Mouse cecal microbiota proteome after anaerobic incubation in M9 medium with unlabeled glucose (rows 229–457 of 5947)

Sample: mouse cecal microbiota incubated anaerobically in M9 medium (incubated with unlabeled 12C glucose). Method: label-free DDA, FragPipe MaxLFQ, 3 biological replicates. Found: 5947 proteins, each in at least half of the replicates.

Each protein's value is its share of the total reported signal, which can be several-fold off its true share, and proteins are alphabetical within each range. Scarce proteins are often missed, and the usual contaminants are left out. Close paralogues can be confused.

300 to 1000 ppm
gene_or_accession,name
MGYG000321732_01019,30S ribosomal protein S2
MGYG000321743_02940,Phosphoglycerate kinase
MGYG000321794_00059,Reverse rubrerythrin-2
MGYG000321824_00786,50S ribosomal protein L21
MGYG000321910_01722,Enolase
MGYG000321937_02201,hypothetical protein
MGYG000321964_01025,30S ribosomal protein S17
MGYG000321973_02258,"ATP synthase subunit beta, sodium ion specific"
MGYG000322048_00512,Fumarate reductase flavoprotein subunit
MGYG000322104_03469,hypothetical protein
MGYG000322107_02547,Phosphoenolpyruvate carboxykinase (ATP)
MGYG000322242_00808,30S ribosomal protein S12
MGYG000322386_02261,50S ribosomal protein L11
MGYG000322786_01673,4-hydroxy-tetrahydrodipicolinate synthase
MGYG000322994_00612,60 kDa chaperonin
MGYG000323104_01772,Lactose-binding protein
MGYG000323124_01426,60 kDa chaperonin
MGYG000323268_00237,Oxaloacetate decarboxylase alpha chain
MGYG000323278_01319,30S ribosomal protein S14
MGYG000323721_02784,O-acetylserine sulfhydrylase
MGYG000323782_00069,ATP-dependent 6-phosphofructokinase 2
MGYG000323851_02552,Elongation factor Tu
MGYG000324184_01982,Crotonobetainyl-CoA reductase
MGYG000324474_00580,DNA-binding protein HU-beta
MGYG000324504_01044,50S ribosomal protein L11
MGYG000324685_01981,hypothetical protein
MGYG000324687_03141,Acetyl-CoA acetyltransferase
MGYG000324859_01360,Ketol-acid reductoisomerase (NAD(+))
MGYG000324885_03254,50S ribosomal protein L23
MGYG000324995_00647,2-oxoglutarate carboxylase large subunit
MGYG000325108_00222,Glucose-6-phosphate isomerase
MGYG000325182_01589,50S ribosomal protein L5
MGYG000325310_01623,hypothetical protein
MGYG000325327_00534,50S ribosomal protein L15
MGYG000325346_00995,30S ribosomal protein S3
MGYG000325380_02701,hypothetical protein
MGYG000325425_01751,"Pyruvate, phosphate dikinase"
MGYG000325433_01448,NAD-specific glutamate dehydrogenase
MGYG000325442_00834,Fumarate reductase iron-sulfur subunit
MGYG000325446_01238,30S ribosomal protein S15
MGYG000325456_00074,50S ribosomal protein L16
MGYG000325479_00555,50S ribosomal protein L14
MGYG000325487_01149,DNA-directed RNA polymerase subunit alpha
MGYG000325495_01018,D-galactose-binding periplasmic protein
MGYG000325523_00963,50S ribosomal protein L31 type B
MGYG000325569_00581,General stress protein CTC
MGYG000325597_01491,30S ribosomal protein S2
MGYG000325648_02106,NADP-specific glutamate dehydrogenase
MGYG000325706_00684,Phosphoribosylformylglycinamidine cyclo-ligase
MGYG000325712_02362,30S ribosomal protein S10
MGYG000325841_00115,30S ribosomal protein S10
MGYG000325934_02593,Methionine-binding lipoprotein MetQ
MGYG000326238_02203,Meso-diaminopimelate D-dehydrogenase
MGYG000326238_02482,putative FKBP-type peptidyl-prolyl cis-trans isomerase FkpA
MGYG000326305_01028,hypothetical protein
MGYG000326790_00274,Glyceraldehyde-3-phosphate dehydrogenase
MGYG000326946_01245,Phosphoserine aminotransferase
MGYG000327204_01262,hypothetical protein
MGYG000327386_00982,hypothetical protein
MGYG000327866_00080,hypothetical protein
MGYG000328021_01846,Vitamin B12 transporter BtuB
MGYG000328377_00322,hypothetical protein
MGYG000328454_00805,hypothetical protein
MGYG000328455_01640,Acetyl-CoA acetyltransferase
MGYG000328890_01345,Glyceraldehyde-3-phosphate dehydrogenase
MGYG000329168_00364,Aspartate/prephenate aminotransferase
MGYG000329219_01496,hypothetical protein
MGYG000329698_00258,30S ribosomal protein S2
MGYG000329765_00581,hypothetical protein
MGYG000330160_03625,Formate acetyltransferase
MGYG000330218_00331,30S ribosomal protein S7
MGYG000330546_00268,30S ribosomal protein S7
MGYG000330613_01342,30S ribosomal protein S7
MGYG000330875_00398,"1,4-alpha-glucan branching enzyme GlgB"
MGYG000330882_02496,10 kDa chaperonin
MGYG000331201_00132,Glucose/galactose-binding lipoprotein
MGYG000331201_00206,Glucose-6-phosphate isomerase
MGYG000331651_01717,DNA-binding protein HU
MGYG000331866_01747,3-isopropylmalate dehydratase small subunit 1
MGYG000331866_02089,50S ribosomal protein L27
MGYG000332227_00663,Triosephosphate isomerase
MGYG000332990_01333,50S ribosomal protein L16
MGYG000333037_01379,60 kDa chaperonin
MGYG000333115_02691,Tryptophan synthase beta chain
MGYG000333347_01605,3-isopropylmalate dehydrogenase
MGYG000334220_00674,hypothetical protein
MGYG000334220_00750,3-oxoacyl-[acyl-carrier-protein] reductase FabG
MGYG000336331_00444,Desulfoferrodoxin
MGYG000336543_01939,Glycogen phosphorylase
MGYG000336701_01206,hypothetical protein
MGYG000336839_00158,Fructose-bisphosphate aldolase
MGYG000336996_02456,Cell division protein SepF
MGYG000337415_02640,hypothetical protein
MGYG000337464_01816,Glutamate mutase sigma subunit
MGYG000337508_01693,Phosphoenolpyruvate carboxykinase (ATP)
MGYG000337698_03109,hypothetical protein
MGYG000338133_01168,Threonine--tRNA ligase
MGYG000338139_01090,50S ribosomal protein L34
MGYG000338566_00587,30S ribosomal protein S10
MGYG000339505_02052,30S ribosomal protein S12
MGYG000340800_01268,Phosphoenolpyruvate carboxykinase (ATP)
MGYG000340834_01734,50S ribosomal protein L17
MGYG000342015_00312,Argininosuccinate synthase
MGYG000342278_00277,30S ribosomal protein S17
MGYG000342278_01253,3-hydroxybutyryl-CoA dehydrogenase
MGYG000342985_01370,Urease subunit gamma
MGYG000343300_00611,Phosphoenolpyruvate carboxykinase (ATP)
MGYG000343974_01787,hypothetical protein
MGYG000345803_00634,Chaperone protein ClpB 1
MGYG000346478_02338,50S ribosomal protein L4
MGYG000346535_01135,Orotidine 5'-phosphate decarboxylase
MGYG000347426_01026,hypothetical protein
MGYG000347531_00793,putative Hsp20 family chaperone
MGYG000347599_00156,Chaperone protein DnaK
MGYG000347800_03063,hypothetical protein
MGYG000348242_01126,30S ribosomal protein S1
MGYG000348242_02253,Triosephosphate isomerase
MGYG000349595_00844,Crotonobetainyl-CoA reductase
MGYG000349739_02208,"Acyl-CoA dehydrogenase, short-chain specific"
MGYG000350222_00018,Choloylglycine hydrolase
MGYG000350224_00360,30S ribosomal protein S11
MGYG000350449_02024,Multiple sugar-binding periplasmic receptor ChvE
MGYG000350564_00211,30S ribosomal protein S5
MGYG000354019_01632,Pyruvate:ferredoxin oxidoreductase
MGYG000354073_02419,V-type sodium ATPase catalytic subunit A
MGYG000354851_01709,Caffeyl-CoA reductase-Etf complex subunit CarD
MGYG000355823_01322,Reverse rubrerythrin-1
MGYG000356554_01716,Oligosaccharides import ATP-binding protein MsmX
MGYG000356884_00217,"1,4-alpha-glucan branching enzyme GlgB"
MGYG000359256_02229,Phosphoserine aminotransferase
MGYG000359493_00030,50S ribosomal protein L3
MGYG000359967_00664,Outer membrane protein 40
MGYG000360802_01449,Carbon monoxide dehydrogenase/acetyl-CoA synthase subunit alpha
MGYG000362006_01151,Inosine-5'-monophosphate dehydrogenase
MGYG000362006_02790,hypothetical protein
MGYG000362520_02878,Elongation factor Tu
MGYG000363626_00067,ATP-dependent 6-phosphofructokinase 2
MGYG000364138_02416,hypothetical protein
MGYG000365140_00064,hypothetical protein
MGYG000365628_01831,"Acyl-CoA dehydrogenase, short-chain specific"
MGYG000365842_01916,hypothetical protein
MGYG000367011_01188,50S ribosomal protein L6
MGYG000368006_00769,2-isopropylmalate synthase
MGYG000368006_01753,ATP synthase subunit beta
MGYG000369289_01793,"2,3-bisphosphoglycerate-independent phosphoglycerate mutase"
MGYG000370149_00746,Elongation factor Tu
MGYG000371351_00557,"Acyl-CoA dehydrogenase, short-chain specific"
MGYG000373560_01096,Lactose-binding protein
MGYG000374319_00535,1-(5-phosphoribosyl)-5-[(5-phosphoribosylamino)methylideneamino] imidazole-4-carboxamide isomerase
MGYG000375169_00369,Short-chain-enoyl-CoA hydratase
MGYG000376440_00565,Elongation factor Tu
MGYG000377042_01316,2-oxoglutarate carboxylase large subunit
MGYG000377665_01390,60 kDa chaperonin
MGYG000378372_02370,50S ribosomal protein L22
MGYG000378432_00084,Ion-translocating oxidoreductase complex subunit B
MGYG000380719_00906,50S ribosomal protein L15
MGYG000381278_00812,hypothetical protein
MGYG000382047_01895,Outer membrane protein 40
MGYG000383500_01889,hypothetical protein
MGYG000384046_01037,Polyribonucleotide nucleotidyltransferase
MGYG000385093_00013,Glyceraldehyde-3-phosphate dehydrogenase A
MGYG000385163_00961,S-adenosylmethionine synthase
MGYG000385163_01686,Phosphoglycerate kinase
MGYG000385589_01238,30S ribosomal protein S2
MGYG000385947_01029,Elongation factor G
MGYG000386512_01257,Glyceraldehyde-3-phosphate dehydrogenase
MGYG000386629_00331,30S ribosomal protein S2
MGYG000386629_02876,Aspartate--ammonia ligase
MGYG000386695_01539,"Pyruvate, phosphate dikinase"
MGYG000387401_00186,Fumarate reductase flavoprotein subunit
MGYG000388203_02239,"2,3-bisphosphoglycerate-independent phosphoglycerate mutase"
MGYG000388435_01940,Ketol-acid reductoisomerase (NADP(+))
MGYG000388635_00133,NADP-dependent malic enzyme
MGYG000388743_01248,Chaperone protein DnaK
MGYG000389068_00976,2-dehydro-3-deoxyphosphooctonate aldolase
MGYG000389334_00551,Caffeyl-CoA reductase-Etf complex subunit CarD
MGYG000390337_02442,Carbamoyl-phosphate synthase large chain
MGYG000390502_00526,Vitamin B12 transporter BtuB
MGYG000390699_02250,Fused isobutyryl-CoA mutase
MGYG000391034_02748,30S ribosomal protein S8
MGYG000392177_00135,hypothetical protein
MGYG000392222_03116,Pyruvate:ferredoxin oxidoreductase
MGYG000393338_01740,Glyceraldehyde-3-phosphate dehydrogenase
MGYG000394035_00870,"ATP synthase subunit beta, sodium ion specific"
MGYG000396356_01171,Peptidoglycan-associated lipoprotein
MGYG000398883_01622,NAD-specific glutamate dehydrogenase
MGYG000399124_02259,Carbamoyl-phosphate synthase large chain
MGYG000399614_00747,Propionyl-CoA:succinate CoA transferase
MGYG000400074_01009,50S ribosomal protein L23
MGYG000401693_02634,Rubrerythrin
MGYG000401940_00230,hypothetical protein
MGYG000402289_00064,Caffeyl-CoA reductase-Etf complex subunit CarE
MGYG000403254_00576,Glyceraldehyde-3-phosphate dehydrogenase A
MGYG000407019_00019,2-oxoglutarate oxidoreductase subunit KorB
MGYG000407876_01655,NADP-specific glutamate dehydrogenase
MGYG000408278_00686,Oligopeptide-binding protein OppA
MGYG000408278_00818,50S ribosomal protein L17
MGYG000409315_01104,Thioredoxin C-1
MGYG000410800_00280,"Bifunctional homocysteine S-methyltransferase/5,10-methylenetetrahydrofolate reductase"
MGYG000410823_00056,Cell shape-determining protein MreB
MGYG000412028_01059,Protein/nucleic acid deglycase 3
MGYG000412059_01247,Caffeyl-CoA reductase-Etf complex subunit CarE
MGYG000413098_02910,Elongation factor Tu
MGYG000413102_01093,Elongation factor Tu
MGYG000414502_01682,50S ribosomal protein L5
MGYG000415015_01943,Elongation factor Tu
MGYG000422195_00286,Elongation factor Tu
MGYG000423545_00276,30S ribosomal protein S7
MGYG000424765_01262,O-acetyl-L-homoserine sulfhydrylase
MGYG000424872_00276,30S ribosomal protein S9
MGYG000425673_01337,ATP synthase subunit alpha
MGYG000425722_00408,50S ribosomal protein L4
MGYG000427327_00423,hypothetical protein
MGYG000429400_01413,Glucose-6-phosphate isomerase
MGYG000429415_00102,Caffeyl-CoA reductase-Etf complex subunit CarD
MGYG000429459_01117,50S ribosomal protein L1
MGYG000429650_00386,Carboxynorspermidine synthase
MGYG000429683_00305,30S ribosomal protein S4
MGYG000429683_02039,L-lactate dehydrogenase
MGYG000429812_00808,Elongation factor Tu
MGYG000430095_02203,hypothetical protein
MGYG000431624_01376,NADP-reducing hydrogenase subunit HndD
MGYG000434087_00618,hypothetical protein
MGYG000434146_00261,ATP synthase subunit alpha
MGYG000434146_00614,50S ribosomal protein L6
MGYG000434146_00626,50S ribosomal protein L2
MGYG000434364_00094,50S ribosomal protein L29
MGYG000434449_01932,hypothetical protein
MGYG000434449_02031,Ribosome hibernation promotion factor